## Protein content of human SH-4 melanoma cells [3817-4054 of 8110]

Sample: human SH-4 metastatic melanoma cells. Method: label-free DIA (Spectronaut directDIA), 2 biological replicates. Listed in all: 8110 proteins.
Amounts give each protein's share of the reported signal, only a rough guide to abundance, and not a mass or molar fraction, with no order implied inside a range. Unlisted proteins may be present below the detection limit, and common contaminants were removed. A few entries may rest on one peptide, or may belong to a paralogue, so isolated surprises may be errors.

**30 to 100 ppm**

| Symbol | Protein id | Name |
| --- | --- | --- |
| BCAS3 | Q9H6U6 | BCAS3 microtubule associated cell migration factor |
| BCL7C | Q8WUZ0 | B-cell CLL/lymphoma 7 protein family member C |
| CDC42BPA | Q5VT25 | Serine/threonine-protein kinase MRCK alpha |
| CHD1 | O14646 | Chromodomain-helicase-DNA-binding protein 1 |
| COQ8B | Q96D53 | Atypical kinase COQ8B, mitochondrial |
| FHOD1 | Q9Y613 | FH1/FH2 domain-containing protein 1 |
| PPP6R1 | Q9UPN7 | Serine/threonine-protein phosphatase 6 regulatory subunit 1 |
| SLX9 | Q9NSI2 | Ribosome biogenesis protein SLX9 homolog |
| STAT5B | P51692 | Signal transducer and activator of transcription 5B |
| USP13 | Q92995 | Ubiquitin carboxyl-terminal hydrolase 13 |

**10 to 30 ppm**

| Gene | Protein id | Description |
| --- | --- | --- |
| AAMDC | Q9H7C9 | Mth938 domain-containing protein |
| ADGRG6 | Q86SQ4 | Adhesion G-protein coupled receptor G6 |
| ADK | P55263 | Adenosine kinase |
| ADPRH | P54922 | ADP-ribosylhydrolase ARH1 |
| AGFG2 | O95081 | Arf-GAP domain and FG repeat-containing protein 2 |
| AGO2 | Q9UKV8 | Protein argonaute-2 |
| AIFM2 | Q9BRQ8 | Ferroptosis suppressor protein 1 |
| AKAP8 | O43823 | A-kinase anchor protein 8 |
| ALDH6A1 | Q02252 | Methylmalonate-semialdehyde/malonate-semialdehyde dehydrogenase [acylating], mitochondrial |
| AP1S1 | P61966 | AP-1 complex subunit sigma-1A |
| ARHGEF40 | Q8TER5 | Rho guanine nucleotide exchange factor 40 |
| ARHGEF7 | Q14155 | Rho guanine nucleotide exchange factor 7 |
| ARID1A | O14497 | AT-rich interactive domain-containing protein 1A |
| ARIH1 | Q9Y4X5 | E3 ubiquitin-protein ligase ARIH1 |
| ARPIN | Q7Z6K5 | Arpin |
| ATF1 | P18846 | Cyclic AMP-dependent transcription factor ATF-1 |
| BAK1 | Q16611 | Bcl-2 homologous antagonist/killer |
| BCKDHA | P12694 | 2-oxoisovalerate dehydrogenase subunit alpha, mitochondrial |
| BCKDK | O14874 | Branched-chain alpha-ketoacid dehydrogenase kinase |
| BIRC6 | Q9NR09 | Dual E2 ubiquitin-conjugating enzyme/E3 ubiquitin-protein ligase BIRC6 |
| BLOC1S5 | Q8TDH9 | Biogenesis of lysosome-related organelles complex 1 subunit 5 |
| BRAT1 | Q6PJG6 | Integrator complex assembly factor BRAT1 |
| C15orf40 | Q8WUR7 | UPF0235 protein C15orf40 |
| C17orf75 | Q9HAS0 | Protein Njmu-R1 |
| CBX8 | Q9HC52 | Chromobox protein homolog 8 |
| CC2D1B | Q5T0F9 | Coiled-coil and C2 domain-containing protein 1B |
| CCDC6 | Q16204 | Coiled-coil domain-containing protein 6 |
| CCZ1B/CCZ1 | P86790 | Vacuolar fusion protein CCZ1 homolog B |
| CDK5RAP3 | Q96JB5 | CDK5 regulatory subunit-associated protein 3 |
| CHTOP | Q9Y3Y2 | Chromatin target of PRMT1 protein |
| CLCC1 | Q96S66 | Chloride channel CLIC-like protein 1 |
| COA7 | Q96BR5 | Cytochrome c oxidase assembly factor 7 |
| COG7 | P83436 | Conserved oligomeric Golgi complex subunit 7 |
| COIL | P38432 | Coilin |
| COL9A3 | Q14050 | Collagen alpha-3(IX) chain |
| CRYZL1 | O95825 | Quinone oxidoreductase-like protein 1 |
| CSNK1D | P48730 | Casein kinase I isoform delta |
| CTDP1 | Q9Y5B0 | RNA polymerase II subunit A C-terminal domain phosphatase |
| CXorf38 | Q8TB03 | Uncharacterized protein CXorf38 |
| CYB561A3 | Q8NBI2 | Lysosomal membrane ascorbate-dependent ferrireductase CYB561A3 |
| DCP1A | Q9NPI6 | mRNA-decapping enzyme 1A |
| DCUN1D5 | Q9BTE7 | DCN1-like protein 5 |
| DDX28 | Q9NUL7 | Probable ATP-dependent RNA helicase DDX28 |
| DENND10 | Q8TCE6 | DENN domain-containing protein 10 |
| DHODH | Q02127 | Dihydroorotate dehydrogenase (quinone), mitochondrial |
| DHTKD1 | Q96HY7 | 2-oxoadipate dehydrogenase complex component E1 |
| DHX37 | Q8IY37 | Probable ATP-dependent RNA helicase DHX37 |
| DUSP4 | Q13115 | Dual specificity protein phosphatase 4 |
| DVL1/DVL1P1 | O14640 | Segment polarity protein dishevelled homolog DVL-1 |
| DYNLT1 | P63172 | Dynein light chain Tctex-type 1 |
| EBP | Q15125 | 3-beta-hydroxysteroid-Delta(8),Delta(7)-isomerase |
| EED | O75530 | Polycomb protein EED |
| EI24 | O14681 | Etoposide-induced protein 2.4 homolog |
| EIF4A2 | Q14240 | Eukaryotic initiation factor 4A-II |
| ELMOD2 | Q8IZ81 | ELMO domain-containing protein 2 |
| EPHX2 | P34913 | Bifunctional epoxide hydrolase 2 |
| ERGIC2 | Q96RQ1 | Endoplasmic reticulum-Golgi intermediate compartment protein 2 |
| ETNK1 | Q9HBU6 | Ethanolamine kinase 1 |
| EXOC6B | Q9Y2D4 | Exocyst complex component 6B |
| FADS2 | O95864 | Acyl-CoA 6-desaturase |
| FARP1 | Q9Y4F1 | FERM, ARHGEF and pleckstrin domain-containing protein 1 |
| FECH | P22830 | Ferrochelatase, mitochondrial |
| GALNT1 | Q10472 | Polypeptide N-acetylgalactosaminyltransferase 1 |
| GATB | O75879 | Glutamyl-tRNA(Gln) amidotransferase subunit B, mitochondrial |
| GFM2 | Q969S9 | Ribosome-releasing factor 2, mitochondrial |
| GGA3 | Q9NZ52 | ADP-ribosylation factor-binding protein GGA3 |
| GINS4 | Q9BRT9 | DNA replication complex GINS protein SLD5 |
| GSK3A | P49840 | Glycogen synthase kinase-3 alpha |
| GTF3C1 | Q12789 | General transcription factor 3C polypeptide 1 |
| GTPBP6 | O43824 | Putative GTP-binding protein 6 |
| HBS1L | Q9Y450 | HBS1-like protein |
| HDHD3 | Q9BSH5 | Haloacid dehalogenase-like hydrolase domain-containing protein 3 |
| HMGA2 | P52926 | High mobility group protein HMGI-C |
| HPF1 | Q9NWY4 | Histone PARylation factor 1 |
| HSD17B8 | Q92506 | (3R)-3-hydroxyacyl-CoA dehydrogenase |
| IBA57 | Q5T440 | Iron-sulfur cluster assembly factor IBA57, mitochondrial |
| IFIT3 | O14879 | Interferon-induced protein with tetratricopeptide repeats 3 |
| IRF2BP1 | Q8IU81 | Interferon regulatory factor 2-binding protein 1 |
| ISCA2 | Q86U28 | Iron-sulfur cluster assembly 2 homolog, mitochondrial |
| ITGA3 | P26006 | Integrin alpha-3 |
| KAT7 | O95251 | Histone acetyltransferase KAT7 |
| KDM5C | P41229 | Lysine-specific demethylase 5C |
| KIAA0930 | Q6ICG6 | Uncharacterized protein KIAA0930 |
| KIF3A | Q9Y496 | Kinesin-like protein KIF3A |
| KIF5C | O60282 | Kinesin heavy chain isoform 5C |
| KNTC1 | P50748 | Kinetochore-associated protein 1 |
| LAGE3 | Q14657 | EKC/KEOPS complex subunit LAGE3 |
| LEPROT | O15243 | Leptin receptor gene-related protein |
| LRWD1 | Q9UFC0 | Leucine-rich repeat and WD repeat-containing protein 1 |
| LYN | P07948 | Tyrosine-protein kinase Lyn |
| MACROD1 | Q9BQ69 | ADP-ribose glycohydrolase MACROD1 |
| MAD1L1 | Q9Y6D9 | Mitotic spindle assembly checkpoint protein MAD1 |
| MAPDA | Q6DHV7 | N6-Methyl-AMP deaminase |
| MARCHF5 | Q9NX47 | E3 ubiquitin-protein ligase MARCHF5 |
| MCU | Q8NE86 | Calcium uniporter protein, mitochondrial |
| MED1 | Q15648 | Mediator of RNA polymerase II transcription subunit 1 |
| METAP2 | P50579 | Methionine aminopeptidase 2 |
| METTL26 | Q96S19 | Methyltransferase-like 26 |
| MGAT2 | Q10469 | Alpha-1,6-mannosyl-glycoprotein 2-beta-N-acetylglucosaminyltransferase |
| Mgu | P10746 | Uroporphyrinogen-III synthase |
| MICALL1 | Q8N3F8 | MICAL-like protein 1 |
| MICOS10 | Q5TGZ0 | MICOS complex subunit MIC10 |
| MINPP1 | Q9UNW1 | Multiple inositol polyphosphate phosphatase 1 |
| MOCS3 | O95396 | Adenylyltransferase and sulfurtransferase MOCS3 |
| MPP1 | Q00013 | 55 kDa erythrocyte membrane protein |
| MRM3 | Q9HC36 | rRNA methyltransferase 3, mitochondrial |
| MRPL33 | O75394 | Large ribosomal subunit protein bL33m |
| MRPL42 | Q9Y6G3 | Large ribosomal subunit protein mL42 |
| MRPL52 | Q86TS9 | Large ribosomal subunit protein mL52 |
| MSMO1 | Q15800 | Methylsterol monooxygenase 1 |
| MTARC2 | Q969Z3 | Mitochondrial amidoxime reducing component 2 |
| MTFR1 | Q15390 | Mitochondrial fission regulator 1 |
| MX2 | P20592 | Interferon-induced GTP-binding protein Mx2 |
| MYO9B | Q13459 | Unconventional myosin-IXb |
| NCAM1 | P13591 | Neural cell adhesion molecule 1 |
| NCBP3 | Q53F19 | Nuclear cap-binding protein subunit 3 |
| NFATC2IP | Q8NCF5 | NFATC2-interacting protein |
| NMNAT1 | Q9HAN9 | Nicotinamide/nicotinic acid mononucleotide adenylyltransferase 1 |
| NOL7 | Q9UMY1 | U3 small nucleolar RNA-associated protein NOL7 |
| NPEPL1 | Q8NDH3 | Probable aminopeptidase NPEPL1 |
| NR4A3 | Q92570 | Nuclear receptor subfamily 4 group A member 3 |
| NRP1 | O14786 | Neuropilin-1 |
| NT5C | Q8TCD5 | 5'(3')-deoxyribonucleotidase, cytosolic type |
| NXT2 | Q9NPJ8 | NTF2-related export protein 2 |
| OCRL | Q01968 | Inositol polyphosphate 5-phosphatase OCRL |
| ODR4 | Q5SWX8 | Protein odr-4 homolog |
| OGFOD1 | Q8N543 | Prolyl 3-hydroxylase OGFOD1 |
| ORMDL2 | Q53FV1 | ORM1-like protein 2 |
| OS9 | Q13438 | Protein OS-9 |
| OSBPL11 | Q9BXB4 | Oxysterol-binding protein-related protein 11 |
| OSBPL9 | Q96SU4 | Oxysterol-binding protein-related protein 9 |
| OXSM | Q9NWU1 | 3-oxoacyl-[acyl-carrier-protein] synthase, mitochondrial |
| PAAF1 | Q9BRP4 | Proteasomal ATPase-associated factor 1 |
| PANK4 | Q9NVE7 | 4'-phosphopantetheine phosphatase |
| PARD3 | Q8TEW0 | Partitioning defective 3 homolog |
| PARP4 | Q9UKK3 | Protein mono-ADP-ribosyltransferase PARP4 |
| PCCA | P05165 | Propionyl-CoA carboxylase alpha chain, mitochondrial |
| PDCD11 | Q14690 | Protein RRP5 homolog |
| PDE6D | O43924 | Retinal rod rhodopsin-sensitive cGMP 3',5'-cyclic phosphodiesterase subunit delta |
| PHF14 | O94880 | PHD finger protein 14 |
| PIK3C2A | O00443 | Phosphatidylinositol 4-phosphate 3-kinase C2 domain-containing subunit alpha |
| PIN4 | Q9Y237 | Peptidyl-prolyl cis-trans isomerase NIMA-interacting 4 |
| PIP4P1 | Q86T03 | Type 1 phosphatidylinositol 4,5-bisphosphate 4-phosphatase |
| PLCB3 | Q01970 | 1-phosphatidylinositol 4,5-bisphosphate phosphodiesterase beta-3 |
| PLD2 | O14939 | Phospholipase D2 |
| PLEKHF2 | Q9H8W4 | Pleckstrin homology domain-containing family F member 2 |
| POGLUT1 | Q8NBL1 | Protein O-glucosyltransferase 1 |
| POLB | P06746 | DNA polymerase beta |
| PPFIA1 | Q13136 | Liprin-alpha-1 |
| PPP2R1B | P30154 | Serine/threonine-protein phosphatase 2A 65 kDa regulatory subunit A beta isoform |
| PRKD2 | Q9BZL6 | Serine/threonine-protein kinase D2 |
| RAB4B | P61018 | Ras-related protein Rab-4B |
| RACGAP1 | Q9H0H5 | Rac GTPase-activating protein 1 |
| RAI14 | Q9P0K7 | Ankycorbin |
| RALA | P11233 | Ras-related protein Ral-A |
| RBCK1 | Q9BYM8 | RanBP-type and C3HC4-type zinc finger-containing protein 1 |
| RBM34 | P42696 | RNA-binding protein 34 |
| RETREG3 | Q86VR2 | Reticulophagy regulator 3 |
| RMND5A | Q9H871 | E3 ubiquitin-protein transferase RMND5A |
| RNASEH2B | Q5TBB1 | Ribonuclease H2 subunit B |
| ROCK1 | Q13464 | Rho-associated protein kinase 1 |
| RPL39/RPL39P5 | P62891 | Large ribosomal subunit protein eL39 |
| SCFD2 | Q8WU76 | Sec1 family domain-containing protein 2 |
| SCRN2 | Q96FV2 | Secernin-2 |
| SDF2 | Q99470 | Stromal cell-derived factor 2 |
| SEC63 | Q9UGP8 | Translocation protein SEC63 homolog |
| SEL1L | Q9UBV2 | Protein sel-1 homolog 1 |
| SEPTIN4 | O43236 | Septin-4 |
| SEPTIN6 | Q14141 | Septin-6 |
| SETD3 | Q86TU7 | Actin-histidine N-methyltransferase |
| SF3A2 | Q15428 | Splicing factor 3A subunit 2 |
| SHCBP1 | Q8NEM2 | SHC SH2 domain-binding protein 1 |
| SLC25A32 | Q9H2D1 | Solute carrier family 25 member 32 |
| SLC39A1 | Q9NY26 | Zinc transporter ZIP1 |
| SLC39A7 | Q92504 | Zinc transporter SLC39A7 |
| SLTM | Q9NWH9 | SAFB-like transcription modulator |
| SMYD3 | Q9H7B4 | Histone-lysine N-methyltransferase SMYD3 |
| SNX8 | Q9Y5X2 | Sorting nexin-8 |
| SPC25 | Q9HBM1 | Kinetochore protein Spc25 |
| SRFBP1 | Q8NEF9 | Serum response factor-binding protein 1 |
| STARD7 | Q9NQZ5 | StAR-related lipid transfer protein 7, mitochondrial |
| STAT2 | P52630 | Signal transducer and activator of transcription 2 |
| STXBP6 | Q8NFX7 | Syntaxin-binding protein 6 |
| SUGP2 | Q8IX01 | SURP and G-patch domain-containing protein 2 |
| SUMF1 | Q8NBK3 | Formylglycine-generating enzyme |
| SYVN1 | Q86TM6 | E3 ubiquitin-protein ligase synoviolin |
| SZRD1 | Q7Z422 | SUZ RNA-binding domain-containing |
| TBC1D25 | Q3MII6 | TBC1 domain family member 25 |
| TBK1 | Q9UHD2 | Serine/threonine-protein kinase TBK1 |
| THOC5 | Q13769 | THO complex subunit 5 |
| TJAP1 | Q5JTD0 | Tight junction-associated protein 1 |
| TMEM192 | Q8IY95 | Transmembrane protein 192 |
| TMSB4X | P62328 | Thymosin beta-4 |
| TMT1B | Q6UX53 | Thiol S-methyltransferase TMT1B |
| TOM1L2 | Q6ZVM7 | TOM1-like protein 2 |
| TPX2 | Q9ULW0 | Targeting protein for Xklp2 |
| TRAPPC1 | Q9Y5R8 | Trafficking protein particle complex subunit 1 |
| TRIM56 | Q9BRZ2 | E3 ubiquitin-protein ligase TRIM56 |
| TRIT1 | Q9H3H1 | tRNA dimethylallyltransferase |
| TRPV4 | Q9HBA0 | Transient receptor potential cation channel subfamily V member 4 |
| TRUB1 | Q8WWH5 | Pseudouridylate synthase TRUB1 |
| TSC2 | P49815 | Tuberin |
| TSPAN7 | P41732 | Tetraspanin-7 |
| TSR3 | Q9UJK0 | 18S rRNA aminocarboxypropyltransferase |
| TSSC4 | Q9Y5U2 | U5 small nuclear ribonucleoprotein TSSC4 |
| TTF2 | Q9UNY4 | Transcription termination factor 2 |
| TTI1 | O43156 | TELO2-interacting protein 1 homolog |
| TTLL11 | Q8NHH1 | Tubulin polyglutamylase TTLL11 |
| TUT4 | Q5TAX3 | Terminal uridylyltransferase 4 |
| TYW5 | A2RUC4 | tRNA wybutosine-synthesizing protein 5 |
| UAP1 | Q16222 | UDP-N-acetylhexosamine pyrophosphorylase |
| UNC119B | A6NIH7 | Protein unc-119 homolog B |
| UQCC6 | Q69YU5 | Ubiquinol-cytochrome c reductase complex assembly factor 6 |
| USP19 | O94966 | Ubiquitin carboxyl-terminal hydrolase 19 |
| UTP20 | O75691 | Small subunit processome component 20 homolog |
| VPS33A | Q96AX1 | Vacuolar protein sorting-associated protein 33A |
| WDR46 | O15213 | WD repeat-containing protein 46 |
| WIPI2 | Q9Y4P8 | WD repeat domain phosphoinositide-interacting protein 2 |
| WTAP | Q15007 | Pre-mRNA-splicing regulator WTAP |
| XAB2 | Q9HCS7 | Pre-mRNA-splicing factor SYF1 |
| XYLB | O75191 | Xylulose kinase |
| YRDC | Q86U90 | Threonylcarbamoyl-AMP synthase |
| ZBTB10 | Q96DT7 | Zinc finger and BTB domain-containing protein 10 |
| ZC3H18 | Q86VM9 | Zinc finger CCCH domain-containing protein 18 |
| ZFAND3 | Q9H8U3 | AN1-type zinc finger protein 3 |
| ZFYVE16 | Q7Z3T8 | Zinc finger FYVE domain-containing protein 16 |
| ZNF106 | Q9H2Y7 | Zinc finger protein 106 |
| ZNF638 | Q14966 | Zinc finger protein 638 |